== Os09g0247700 (Auxin transport protein BIG), Oryza sativa ==

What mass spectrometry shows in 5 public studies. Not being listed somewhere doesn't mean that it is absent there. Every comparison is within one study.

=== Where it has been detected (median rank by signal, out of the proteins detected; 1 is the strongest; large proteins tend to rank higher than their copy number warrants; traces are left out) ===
leaf (Oryza sativa with Magnaporthe oryzae) — rank 740 of 2300 (1 study)
leaf — rank 880 of 2900 (3 studies, 370 to 1000)
shoot — rank 1300 of 4300 (1 study)
shoot (Oryza sativa with Rhizoctonia solani) — rank 1300 of 4300 (1 study)
seedling — rank 1700 of 4200 (1 study)

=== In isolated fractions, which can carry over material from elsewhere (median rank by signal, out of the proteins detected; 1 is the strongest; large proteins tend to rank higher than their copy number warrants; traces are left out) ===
shoot, extracellular vesicles — rank 1100 of 3900 (1 study)